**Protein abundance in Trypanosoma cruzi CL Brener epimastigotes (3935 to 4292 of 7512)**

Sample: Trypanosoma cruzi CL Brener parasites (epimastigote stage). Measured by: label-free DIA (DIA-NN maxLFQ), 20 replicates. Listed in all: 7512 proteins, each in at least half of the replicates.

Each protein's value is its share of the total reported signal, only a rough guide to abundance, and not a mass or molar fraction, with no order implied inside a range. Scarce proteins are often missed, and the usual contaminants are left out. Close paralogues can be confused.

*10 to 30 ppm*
Putative F-actin capping protein alpha subunit isoform 2 (CapZ-alpha); Thymine dioxygenase JBP1-A (JBP1A); diphthine methyl ester synthase (Tc00.1047053407477.30); Metallopeptidase, putative (Tc00.1047053416143.10); CAAX prenyl protease (Tc00.1047053460127.20); Ribosomal protein L14, putative (Tc00.1047053469435.4); RNA-binding protein, putative (Tc00.1047053469785.40); D-alanyl-glycyl endopeptidase-like protein, putative (Tc00.1047053486465.9); glutamine synthetase (Tc00.1047053503405.10); Protein kinase domain-containing protein (Tc00.1047053503409.10); Uncharacterized protein (Tc00.1047053503521.20); Intraflagellar transport protein A1 (Tc00.1047053503539.20); Uncharacterized protein (Tc00.1047053503579.60); Centrosomal protein of 19 kDa (Tc00.1047053503583.50); Histone deacetylase, putative (Tc00.1047053503653.50); Bardet-Biedl syndrome 8 protein (Tc00.1047053503657.20); Uncharacterized protein (Tc00.1047053503703.30); Protein kinase, putative (Tc00.1047053503715.40).
Uncharacterized protein (Tc00.1047053503757.30); DNA repair protein RAD51 homolog (Tc00.1047053503801.30); TATA box-binding protein-like 1 (Tc00.1047053503809.149); Ribosome biogenesis protein, putative (Tc00.1047053503833.69); B box-type domain-containing protein (Tc00.1047053503839.19); Uncharacterized protein (Tc00.1047053503885.50); Uncharacterized protein (Tc00.1047053503899.60); Spliced leader RNA PSE-promoter transcription factor, putative (Tc00.1047053503919.10); J domain-containing protein (Tc00.1047053503925.20); 200 kDa antigen p200 (Tc00.1047053503939.130); Trafficking protein particle complex subunit (Tc00.1047053503945.30); Dpy-30 motif containing protein (Tc00.1047053503953.10); Uncharacterized protein (Tc00.1047053503953.40); ribonuclease Z (Tc00.1047053503953.50); Guanine nucleotide-binding protein subunit beta-like protein (Tc00.1047053503959.30); Uncharacterized protein (Tc00.1047053503981.50); Selenocysteine-tRNA-specific elongation factor, putative (Tc00.1047053504013.50); Uncharacterized protein (Tc00.1047053504029.60).
Uncharacterized protein (Tc00.1047053504045.10); Protein kinase, putative (Tc00.1047053504047.60); Acyltransferase, putative (Tc00.1047053504055.40); Ubiquitin-conjugating enzyme E2, putative (Tc00.1047053504055.81); DNA-directed RNA polymerase subunit (Tc00.1047053504105.30); t-SNARE coiled-coil homology domain-containing protein (Tc00.1047053504109.180); Dynein light chain (Tc00.1047053504109.24); Uncharacterized protein (Tc00.1047053504121.20); U2A'/phosphoprotein 32 family A C-terminal domain-containing protein (Tc00.1047053504131.70); Alternative oxidase (Tc00.1047053504147.180); Uncharacterized protein (Tc00.1047053504149.124); Diphthamide synthesis protein (Tc00.1047053504153.290); J domain-containing protein (Tc00.1047053504163.100); Uncharacterized protein (Tc00.1047053504255.30); MYCBP-associated protein (Tc00.1047053504427.270); Uncharacterized protein (Tc00.1047053504427.40); ADP-ribosylation factor-like protein 3A, putative (Tc00.1047053504433.14); Cytochrome C oxidase assembly protein, putative (Tc00.1047053504867.70).
Uncharacterized protein (Tc00.1047053505037.30); Tripartite attachment complex protein 65 (Tc00.1047053505163.20); Rho termination factor N-terminal domain-containing protein (Tc00.1047053505163.60); ATP-dependent DEAD/H RNA helicase, putative (Tc00.1047053505171.70); ATP-dependent DNA helicase (Tc00.1047053505945.10); Uncharacterized protein (Tc00.1047053505965.20); General transcription factor IIH subunit 4 (Tc00.1047053506009.80); dihydrolipoyllysine-residue succinyltransferase (Tc00.1047053506025.60); Uncharacterized protein (Tc00.1047053506147.100); Autophagy-related protein 18 (Tc00.1047053506175.50); Importin N-terminal domain-containing protein (Tc00.1047053506177.50); TATA element modulatory factor 1 TATA binding domain-containing protein (Tc00.1047053506179.40); IFT81 calponin homology domain-containing protein (Tc00.1047053506195.190); Helicase-like protein, putative (Tc00.1047053506203.30); Protein kinase, putative (Tc00.1047053506205.40); Uncharacterized protein (Tc00.1047053506227.140); EF-hand domain-containing protein (Tc00.1047053506247.130); EF-hand domain-containing protein (Tc00.1047053506247.250).
Uncharacterized protein (Tc00.1047053506247.350); protein-L-isoaspartate(D-aspartate) O-methyltransferase (Tc00.1047053506247.410); Uncharacterized protein (Tc00.1047053506251.100); ADP-ribosylation factor-like protein 2 (Tc00.1047053506295.80); Uncharacterized protein (Tc00.1047053506297.10); Retrotransposon hot spot (RHS) protein, putative (Tc00.1047053506325.10); Uncharacterized protein (Tc00.1047053506327.40); Uncharacterized protein (Tc00.1047053506367.170); H(+)-transporting two-sector ATPase (Tc00.1047053506405.120); Paraquat-inducible protein A (Tc00.1047053506469.50); Cilia- and flagella-associated protein 300 (Tc00.1047053506489.40); Uncharacterized protein (Tc00.1047053506495.3); N(6)-L-threonylcarbamoyladenine synthase (Tc00.1047053506515.20); Protein kinase domain, putative (Tc00.1047053506529.340); UTP23 sensor motif region domain-containing protein (Tc00.1047053506529.650); non-specific serine/threonine protein kinase (Tc00.1047053506559.129); Uncharacterized protein (Tc00.1047053506559.364); SEC7 domain-containing protein (Tc00.1047053506559.440).
Uncharacterized protein (Tc00.1047053506559.510); Uncharacterized protein (Tc00.1047053506591.130); RNA pseudouridylate synthase protein, putative (Tc00.1047053506625.249); Rubicon Homology domain-containing protein (Tc00.1047053506661.50); PH domain-containing protein (Tc00.1047053506673.69); Clu domain-containing protein (Tc00.1047053506679.170); Uncharacterized protein (Tc00.1047053506681.50); YbaK/aminoacyl-tRNA synthetase-associated domain-containing protein (Tc00.1047053506691.40); Pre-mRNA-splicing factor 38 C-terminal domain-containing protein (Tc00.1047053506709.40); Uncharacterized protein (Tc00.1047053506725.30); Nodulin-like domain-containing protein (Tc00.1047053506725.70); tRNA pseudouridine(55) synthase (Tc00.1047053506773.80); Uncharacterized protein (Tc00.1047053506779.120); Uncharacterized protein (Tc00.1047053506789.290); Short chain dehydrogenase/reductase, putative (Tc00.1047053506797.90); Uncharacterized protein (Tc00.1047053506811.200); ribose-phosphate diphosphokinase (Tc00.1047053506839.80); Retrotransposon hot spot (RHS) protein, putative (Tc00.1047053506845.60).
Uncharacterized protein (Tc00.1047053506855.360); Rab-GAP TBC domain-containing protein (Tc00.1047053506857.50); Protein FAM184A/B N-terminal domain-containing protein (Tc00.1047053506885.330); U6 snRNA-associated Sm-like protein LSm6p (Tc00.1047053506893.25); Uncharacterized protein (Tc00.1047053506933.70); Uncharacterized protein (Tc00.1047053506949.20); FAM13A-like domain-containing protein (Tc00.1047053506959.80); Retrotransposon hot spot (RHS) protein, putative (Tc00.1047053506961.10); NADH dehydrogenase [ubiquinone] 1 alpha subcomplex assembly factor 3 (Tc00.1047053506963.40); Uncharacterized protein (Tc00.1047053506999.30); Uncharacterized protein (Tc00.1047053507017.110); Aldehyde dehydrogenase (Tc00.1047053507023.120); tRNA pseudouridine synthase (Tc00.1047053507023.30); CRAL-TRIO domain-containing protein (Tc00.1047053507023.70); Uncharacterized protein (Tc00.1047053507029.10); Uncharacterized protein (Tc00.1047053507031.20); Uncharacterized protein (Tc00.1047053507049.119); Glutamine-dependent carbamoyl-phosphate synthetase, putative (Tc00.1047053507059.80).
Ribosomal protein L2, putative (Tc00.1047053507061.20); sn-1-specific diacylglycerol lipase (Tc00.1047053507089.210); Non-canonical E2 ubiquitin-conjugating enzyme C-terminal domain-containing protein (Tc00.1047053507165.59); Ribonuclease, putative (Tc00.1047053507221.20); Uncharacterized protein (Tc00.1047053507257.170); Flagellar attachment zone protein 1 conserved domain-containing protein (Tc00.1047053507257.50); cyclin-dependent kinase (Tc00.1047053507275.10); Uncharacterized protein (Tc00.1047053507447.10); Receptor-type adenylate cyclase, putative (Tc00.1047053507467.10); Diacylglycerol acyltransferase, putative (Tc00.1047053507467.90); Rhodanese domain-containing protein (Tc00.1047053507485.100); Amastin, putative (Tc00.1047053507485.130); non-specific serine/threonine protein kinase (Tc00.1047053507541.30); Importin N-terminal domain-containing protein (Tc00.1047053507609.80); Uncharacterized protein (Tc00.1047053507641.230); Uncharacterized protein (Tc00.1047053507645.50); Uncharacterized protein (Tc00.1047053507669.20); TFIIS N-terminal domain-containing protein (Tc00.1047053507715.20).
Uncharacterized protein (Tc00.1047053507723.150); Dihydrolipoamide dehydrogenase, putative (Tc00.1047053507757.60); Uncharacterized protein (Tc00.1047053507765.30); HIT-type domain-containing protein (Tc00.1047053507771.30); RNA editing complex protein MP46, putative (Tc00.1047053507773.30); Exosome-associated protein 4, putative (Tc00.1047053507841.34); Membrane protein YIP1 (Tc00.1047053507939.30); Uncharacterized protein (Tc00.1047053507941.60); ATP-dependent RNA helicase (Tc00.1047053507945.10); TFIIH basal transcription factor subunit (Tc00.1047053507949.154); Uncharacterized protein (Tc00.1047053507949.29); adenylate cyclase (Tc00.1047053507965.10); Folate/pteridine transporter, putative (Tc00.1047053508027.40); Regulator of chromosome condensation (RCC1) repeat (Tc00.1047053508027.90); Oxidoreductase, putative (Tc00.1047053508045.90); Uncharacterized protein (Tc00.1047053508153.1080); Uncharacterized protein (Tc00.1047053508153.300); SAM-dependent MTase RsmB/NOP-type domain-containing protein (Tc00.1047053508153.370).
Glycerol-3-phosphate dehydrogenase NAD-dependent N-terminal domain-containing protein (Tc00.1047053508153.40); polynucleotide adenylyltransferase (Tc00.1047053508153.440); Peptidyl-prolyl cis-trans isomerase (Tc00.1047053508153.490); Uncharacterized protein (Tc00.1047053508175.90); glycerol-3-phosphate dehydrogenase (Tc00.1047053508241.10); Uncharacterized protein (Tc00.1047053508273.50); non-specific serine/threonine protein kinase (Tc00.1047053508277.20); Dynamin N-terminal domain-containing protein (Tc00.1047053508321.60); Serine/threonine protein phosphatase, putative (Tc00.1047053508323.190); Cyclic nucleotide-binding domain-containing protein (Tc00.1047053508355.140); ethanolamine kinase (Tc00.1047053508355.190); aspartate carbamoyltransferase (Tc00.1047053508375.30); Fucose kinase, putative (Tc00.1047053508377.9); Fucose kinase, putative (Tc00.1047053508379.10); Uncharacterized protein (Tc00.1047053508443.30); Present in the outer mitochondrial membrane proteome 6 (Tc00.1047053508461.10); RING-type E3 ubiquitin transferase (Tc00.1047053508479.190); PH-like domain-containing protein (Tc00.1047053508479.240).
Uncharacterized protein (Tc00.1047053508479.300); Retrotransposon hot spot (RHS) protein, putative (Tc00.1047053508479.500); Uncharacterized protein (Tc00.1047053508525.20); Ubiquitin-protein ligase (Tc00.1047053508525.60); Uncharacterized protein (Tc00.1047053508543.150); Leucine-rich repeat-containing protein 51 (Tc00.1047053508547.170); Acyl-CoA dehydrogenase, mitochondrial, putative (Tc00.1047053508547.30); Uncharacterized protein (Tc00.1047053508555.20); Puromycin-sensitive aminopeptidase-like protein, putative (Tc00.1047053508593.150); Elongation factor G2-like protein, putative (Tc00.1047053508601.130); Cytosolic Fe-S cluster assembly factor NUBP1 homolog (Tc00.1047053508637.110); Histone deacetylase (Tc00.1047053508637.114); PCI domain-containing protein (Tc00.1047053508647.160); 1-phosphatidylinositol 4-kinase (Tc00.1047053508695.20); SNAP protein (Tc00.1047053508707.160); Macrocin-O-methyltransferase domain-containing protein (Tc00.1047053508717.50); Small GTPase, putative (Tc00.1047053508721.10); Uncharacterized protein (Tc00.1047053508741.30).
Casein kinase II, alpha chain (Tc00.1047053508741.310); Uncharacterized protein (Tc00.1047053508771.30); Flagellum attachment zone protein 3 (Tc00.1047053508777.30); DNA 3'-5' helicase (Tc00.1047053508777.90); Uncharacterized protein (Tc00.1047053508787.10); Uncharacterized protein (Tc00.1047053508799.100); Transcription modulator/accessory protein, putative (Tc00.1047053508799.140); Pumilio-repeat, RNA-binding protein, putative (Tc00.1047053508799.70); Choline/carnitine acyltransferase domain-containing protein (Tc00.1047053508819.10); Uncharacterized protein (Tc00.1047053508851.200); Aldo/keto reductase (Tc00.1047053508879.40); Uncharacterized protein (Tc00.1047053508881.140); Uncharacterized protein (Tc00.1047053508881.54); Uncharacterized protein (Tc00.1047053508897.40); RING-type domain-containing protein (Tc00.1047053508899.40); Uncharacterized protein (Tc00.1047053508901.10); Uncharacterized protein (Tc00.1047053508911.60); Transmembrane protein (Tc00.1047053508953.19).
Succinate dehydrogenase assembly factor 4, mitochondrial (Tc00.1047053508973.69); Uncharacterized protein (Tc00.1047053508987.9); protein-serine/threonine phosphatase (Tc00.1047053509007.70); Ankyrin repeat protein, putative (Tc00.1047053509027.20); Mitochondrial carrier protein, putative (Tc00.1047053509127.50); A-kinase anchor protein 7-like phosphoesterase domain-containing protein (Tc00.1047053509161.50); Uncharacterized protein (Tc00.1047053509167.160); MINDY deubiquitinase domain-containing protein (Tc00.1047053509167.200); Adenylate kinase isoenzyme 6 homolog (Tc00.1047053509171.47); Uncharacterized protein (Tc00.1047053509233.210); J domain-containing protein (Tc00.1047053509237.80); Tuzin (Tc00.1047053509289.5); Retrotransposon hot spot (RHS) protein, putative (Tc00.1047053509329.9); Uncharacterized protein (Tc00.1047053509395.70); Trans-sialidase, putative (Tc00.1047053509495.30); Uncharacterized protein (Tc00.1047053509505.89); Small GTP-binding protein, putative (Tc00.1047053509509.60); Uncharacterized protein (Tc00.1047053509537.80).
ATP-dependent chaperone, putative (Tc00.1047053509553.20); RRM domain-containing protein (Tc00.1047053509561.110); Flagellum-adhesion glycoprotein (Tc00.1047053509561.9); Uncharacterized protein (Tc00.1047053509571.10); RAI1-like domain-containing protein (Tc00.1047053509571.30); Uncharacterized protein (Tc00.1047053509611.120); Choline/carnitine acyltransferase domain-containing protein (Tc00.1047053509611.140); Thioredoxin, putative (Tc00.1047053509617.60); Serine peptidase, putative (Tc00.1047053509643.90); Uncharacterized protein (Tc00.1047053509647.110); Uncharacterized protein (Tc00.1047053509647.40); tRNA-uridine aminocarboxypropyltransferase 1 (Tc00.1047053509671.150); Uncharacterized protein (Tc00.1047053509693.160); Uncharacterized protein (Tc00.1047053509695.40); COP9 signalosome complex subunit 12 (Tc00.1047053509715.130); Uncharacterized protein (Tc00.1047053509717.50); 60S ribosomal protein L29 (Tc00.1047053509749.33); Uncharacterized protein (Tc00.1047053509767.100).
tRNA carboxymethyluridine synthase (Tc00.1047053509769.110); Ubiquitin-activating enzyme, putative (Tc00.1047053509777.100); Trans-sialidase, putative (Tc00.1047053509777.30); Copper homeostasis protein cutC homolog (Tc00.1047053509875.200); ATPase domain protein, putative (Tc00.1047053509877.80); Uncharacterized protein (Tc00.1047053509879.20); polynucleotide adenylyltransferase (Tc00.1047053509937.10); Uncharacterized protein (Tc00.1047053509979.10); Uncharacterized protein (Tc00.1047053509979.130); Treble clef zinc finger domain-containing protein (Tc00.1047053509991.20); Uncharacterized protein (Tc00.1047053509995.29); GDP-mannose 4,6-dehydratase (Tc00.1047053510027.10); Elongation factor 1-gamma (EF-1-gamma), putative (Tc00.1047053510073.50); Rab3 GTPase-activating protein catalytic subunit (Tc00.1047053510089.50); Transmembrane protein (Tc00.1047053510119.30); U2A'/phosphoprotein 32 family A C-terminal domain-containing protein (Tc00.1047053510119.50); Uncharacterized protein (Tc00.1047053510121.110); Uncharacterized protein (Tc00.1047053510123.24).
Uncharacterized protein (Tc00.1047053510145.30); Poly [ADP-ribose] polymerase (Tc00.1047053510173.90); Uncharacterized protein (Tc00.1047053510181.120); Uncharacterized protein (Tc00.1047053510187.530); PDZ domain-containing protein (Tc00.1047053510241.10); PRA1 family protein (Tc00.1047053510255.20); Uncharacterized protein (Tc00.1047053510303.100); deoxyribose-phosphate aldolase (Tc00.1047053510303.50); Vacuolar iron transporter 1 (Tc00.1047053510329.120); PIH1D1/2/3 CS-like domain-containing protein (Tc00.1047053510329.370); AAA ATPase, putative (Tc00.1047053510359.170); Trimethylguanosine synthase (Tc00.1047053510381.60); Uncharacterized protein (Tc00.1047053510421.170); Uncharacterized protein (Tc00.1047053510421.250); Uncharacterized protein (Tc00.1047053510431.80); non-specific serine/threonine protein kinase (Tc00.1047053510525.10); Uncharacterized protein (Tc00.1047053510533.110); Uncharacterized protein (Tc00.1047053510593.10).
Kinetoplast DNA-associated protein, putative (Tc00.1047053510593.49); Uncharacterized protein (Tc00.1047053510609.90); Flagellar Member 5 (Tc00.1047053510657.10); RNA-binding protein, putative (Tc00.1047053510689.60); Enoyl-CoA hydratase/isomerase domain-containing protein (Tc00.1047053510719.150); Golgi SNARE protein-like, putative (Tc00.1047053510719.290); Uncharacterized protein (Tc00.1047053510725.50); Uncharacterized protein (Tc00.1047053510729.50); Uncharacterized protein (Tc00.1047053510733.50); Peroxin 19 (Tc00.1047053510737.100); Present in the outer mitochondrial membrane proteome 7 (Tc00.1047053510741.150); CCHC-type domain-containing protein (Tc00.1047053510743.90); RRM domain-containing protein (Tc00.1047053510747.80); Uncharacterized protein (Tc00.1047053510759.110); Uncharacterized protein (Tc00.1047053510821.20); RNA-editing complex protein, putative (Tc00.1047053510857.40); Uncharacterized protein (Tc00.1047053510859.24); Glycosylphosphatidylinositol (GPI) anchor, putative (Tc00.1047053510877.180).
RNA helicase (Tc00.1047053510877.70); DNA topoisomerase (Tc00.1047053510901.100); SAM-dependent MTase RsmB/NOP-type domain-containing protein (Tc00.1047053510901.140); Present in the outer mitochondrial membrane proteome 22 (Tc00.1047053510977.9); Cleavage and polyadenylation specificity factor, putative (Tc00.1047053511003.221); Small G-protein, putative (Tc00.1047053511043.20); Uncharacterized protein (Tc00.1047053511127.280); Uncharacterized protein (Tc00.1047053511169.20); Uncharacterized protein (Tc00.1047053511211.10); Uncharacterized protein (Tc00.1047053511211.240); Cytochrome oxidase assembly protein, putative (Tc00.1047053511211.70); Cullin family profile domain-containing protein (Tc00.1047053511217.100); Transmembrane protein (Tc00.1047053511229.30); Nucleoporin (Tc00.1047053511233.70); Uncharacterized protein (Tc00.1047053511239.10); Uncharacterized protein (Tc00.1047053511239.40); Chaperone DnaJ protein, putative (Tc00.1047053511261.20); C3H1-type domain-containing protein (Tc00.1047053511263.30).
Uncharacterized protein (Tc00.1047053511269.30); non-specific serine/threonine protein kinase (Tc00.1047053511277.140); Uncharacterized protein (Tc00.1047053511277.180); sn-1-specific diacylglycerol lipase (Tc00.1047053511277.620); Flagellum attachment zone protein 9 (Tc00.1047053511283.160); Uncharacterized protein (Tc00.1047053511283.230); Guanine nucleotide-binding protein-like 3 N-terminal domain-containing protein (Tc00.1047053511289.100); PIH1 N-terminal domain-containing protein (Tc00.1047053511299.60); Cytidine deaminase-like protein (Tc00.1047053511321.23); J domain-containing protein (Tc00.1047053511337.10); Uncharacterized protein (Tc00.1047053511385.100); DNA-directed RNA polymerase subunit beta (Tc00.1047053511417.40); Mitochondrial carrier protein (Tc00.1047053511469.10); tRNA(Phe) 7-[(3-amino-3-carboxypropyl)-4-demethylwyosine(37)-N(4)]-methyltransferase (Tc00.1047053511483.30); Calpain-like cysteine peptidase, putative (Tc00.1047053511507.70); Uncharacterized protein (Tc00.1047053511541.40); Uncharacterized protein (Tc00.1047053511545.100); Pseudouridylate synthase RPUSD4, mitochondrial (Tc00.1047053511577.90).
Basal body protein (Tc00.1047053511589.20); Uncharacterized protein (Tc00.1047053511647.50); Glucosamine 6-phosphate N-acetyltransferase (Tc00.1047053511671.70); Uncharacterized protein (Tc00.1047053511719.30); Uncharacterized protein (Tc00.1047053511733.20); Uncharacterized protein (Tc00.1047053511747.30); Small GTP-binding protein Rab28, putative (Tc00.1047053511751.130); Dynein heavy chain, cytosolic, putative (Tc00.1047053511819.59); Uncharacterized protein (Tc00.1047053511837.60); Protein kinase, putative (Tc00.1047053511855.70); Fe2OG dioxygenase domain-containing protein (Tc00.1047053511865.60); Uncharacterized protein (Tc00.1047053511903.200); Uncharacterized protein (Tc00.1047053511903.230); Transmembrane protein (Tc00.1047053511907.280); SET domain-containing protein (Tc00.1047053511907.290); Uncharacterized protein (Tc00.1047053511925.60).